## SCN2A (Sodium channel protein type 2 subunit alpha) in Homo sapiens

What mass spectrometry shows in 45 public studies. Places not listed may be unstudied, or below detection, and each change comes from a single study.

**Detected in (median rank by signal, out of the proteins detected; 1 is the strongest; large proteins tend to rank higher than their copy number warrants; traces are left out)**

* CA1 region of hippocampus: no. 200 of 5300 (1 study)
* prefrontal cortex: no. 440 of 8500 (1 study)
* premotor cortex: no. 460 of 3700 (1 study)
* substantia nigra: no. 710 of 4800 (3 studies, 320 to 1400)
* perirhinal cortex: no. 750 of 4900 (1 study)
* iPSC-derived cortical neurons: no. 750 of 4600 (1 study)
* meninges: no. 550 of 2400 (1 study)
* cerebral cortex: no. 930 of 5500 (5 studies, 710 to 1500)
* temporal cortex: no. 930 of 4800 (2 studies, 830 to 1000)
* entorhinal cortex: no. 970 of 4800 (1 study)
* cerebellum: no. 920 of 3700 (5 studies, 560 to 1400)
* hippocampus: no. 1100 of 4100 (4 studies, 190 to 1300)
* temporal lobe: no. 1000 of 3800 (1 study)
* hippocampal graft (Homo sapiens with Mus musculus): no. 1500 of 7600 (1 study)
* parietal cortex: no. 1100 of 3700 (1 study)
* frontal cortex: no. 1300 of 3900 (4 studies, 430 to 3000)
* middle temporal gyrus: no. 1300 of 3200 (1 study)
* dorsolateral prefrontal cortex: no. 1300 of 2800 (1 study)
* occipital cortex: no. 1500 of 3800 (1 study)
* brain: no. 1800 of 4900 (4 studies, 1500 to 3000)
* induced neurons: no. 2400 of 8700 (2 studies, 2000 to 2900)
* sensorimotor cortex: no. 1500 of 3200 (1 study)
* blood: no. 2000 of 3400 (1 study)
* dentate gyrus: no. 2400 of 4900 (1 study)
* cortical organoids: no. 2700 of 6100 (1 study)
* olfactory bulb: no. 2300 of 3300 (1 study)
* dermal fibroblasts: no. 3600 of 7500 (2 studies, 3000 to 4100)
* cerebral organoids: no. 4900 of 7800 (1 study)

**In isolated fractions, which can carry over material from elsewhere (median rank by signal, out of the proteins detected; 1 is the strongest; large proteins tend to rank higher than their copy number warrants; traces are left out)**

* cerebral cortex, synaptoneurosomes: no. 360 of 5400 (1 study)
* T47D cells, mitochondria: no. 400 of 2100 (1 study)
* cerebral cortex, insoluble fraction: no. 350 of 1200 (1 study)
* angular gyrus, sarkosyl-insoluble fraction: no. 1000 of 7500 (1 study)
* MCF-12F cells, mitochondria: no. 620 of 2100 (1 study)

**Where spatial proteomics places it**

* plasma membrane: iNeurons

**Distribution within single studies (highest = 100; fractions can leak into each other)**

* T47D cells mitochondria 100, MCF-12F cells mitochondria 45, MDA-MB-231 cells mitochondria 20

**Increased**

* cortical organoids (IDMA medium) vs undifferentiated iPSCs [10-week cortical organoids differentiated from human induced pluripotent stem cells vs human induced pluripotent stem cells (UCLiOO017-A-1 line)]: quantified only in IDMA organoid (n=3)
* cortical organoids (BrainPhys medium) vs undifferentiated iPSCs [10-week cortical organoids differentiated from human induced pluripotent stem cells vs human induced pluripotent stem cells (UCLiOO017-A-1 line)]: quantified only in BrainPhys organoid (n=3)
* Ngn2-induced neurons (18 days) vs hiPSCs [human hiPSC-derived Ngn2-induced neurons vs human hiPSCs]: 21-fold (n=2)
* day 7 of neuronal induction vs undifferentiated iPSCs [human iPSC-derived cells carrying doxycycline-inducible NGN2, cultured feeder-free]: quantified only in Day 7 neurons (n=3)
* day 14 of neuronal induction vs undifferentiated iPSCs [human iPSC-derived cells carrying doxycycline-inducible NGN2, cultured feeder-free]: quantified only in Day 14 neurons (n=3)
* day 14 of neuronal differentiation vs undifferentiated iPSCs [human KOLF2.1J iPSCs differentiated into neurons in culture]: quantified only in day 14 (n=5)
* day 21 of neuronal differentiation vs undifferentiated iPSCs [human KOLF2.1J iPSCs differentiated into neurons in culture]: quantified only in day 21 (n=5)
* day 28 of neuronal differentiation vs undifferentiated iPSCs [human KOLF2.1J iPSCs differentiated into neurons in culture]: quantified only in day 28 (n=5)

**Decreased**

* cerebral amyloid angiopathy vs non-demented controls (Braak 0-3) [frontal cortex tissue homogenates from human donors]: 1.6-fold (n=5)
* iPSC 201B7 vs parental dermal fibroblasts [human induced pluripotent stem cells 201B7 vs human dermal fibroblasts HDF1388 in culture]: quantified only in Fibroblasts (n=3)
* HSV-1 (MOI 0.1, 5 days) vs mock infection [human iPSC-derived (KOLF2.1J) neurons differentiated for 21 days]: 1.8-fold (n=3)
* HSV-1 (MOI 1, 5 days) vs mock infection [human iPSC-derived (KOLF2.1J) neurons differentiated for 21 days]: 2.4-fold (n=3)

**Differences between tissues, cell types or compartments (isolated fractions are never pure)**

* density fraction 4 (endo-lysosomal-enriched EVs) vs fraction 1 (plasma membrane-enriched EVs) [extracellular vesicles isolated by density gradient from postmortem brain tissue of individuals with Alzheimer's disease]: 1.8-fold higher (n=8)
* isolated cerebral vessels vs bulk cortical tissue [cortical brain tissue of healthy adult humans]: 3.8-fold lower (n=4)
* white matter vs cortex in control brain [laser-microdissected formalin-fixed post-mortem human brain tissue]: 12-fold lower (n=3)

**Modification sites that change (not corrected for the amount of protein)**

* S1185 phosphorylation (Q99250): USP7 inhibitor (2 h) vs untreated [human retinal pigment epithelial cells]: 1.5-fold higher (n=3)
* S1185 phosphorylation (Q99250): USP7 inhibitor (4 h) vs untreated [human retinal pigment epithelial cells]: 1.4-fold higher (n=2)